Rattus norvegicus Ankrd13d Ankyrin repeat domain 13D

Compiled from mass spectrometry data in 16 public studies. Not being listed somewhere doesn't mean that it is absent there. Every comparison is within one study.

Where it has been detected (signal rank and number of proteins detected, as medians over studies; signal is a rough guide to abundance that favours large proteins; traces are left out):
  cerebellar white matter: #1700 of 4900 (1 study)
  trigeminal ganglion: #2300 of 4800 (1 study)
  cerebellum molecular layer: #2600 of 5100 (1 study)
  INS-1E cells: #3700 of 10000 (1 study)
  spinal cord: #3300 of 6700 (2 studies, 2400 to 4200)
  hippocampus: #3000 of 5200 (6 studies, 2600 to 3800)
  neurointermediate lobe of pituitary: #3700 of 7400 (2 studies, 2800 to 4600)
  medial amygdala: #3100 of 4500 (1 study)
  frontal cortex: #3600 of 5800 (2 studies, 2700 to 4500)

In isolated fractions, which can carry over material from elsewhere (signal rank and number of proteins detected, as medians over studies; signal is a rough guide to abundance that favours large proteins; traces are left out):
  INS-1E cells, cytoplasm: #2000 of 6800 (1 study)

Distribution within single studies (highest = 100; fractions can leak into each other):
  fractions of INS-1E cells: cytoplasm 100, whole 42, nucleus 8, membranes 5

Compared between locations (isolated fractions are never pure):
  Rattus norvegicus INS-1E cells | cytoplasm vs total lysate | 1.8-fold higher (n=3)
  Rattus norvegicus INS-1E cells | membrane fraction vs total lysate | 11-fold lower (n=3)
  Rattus norvegicus INS-1E cells | nucleus vs total lysate | 5.6-fold lower (n=3)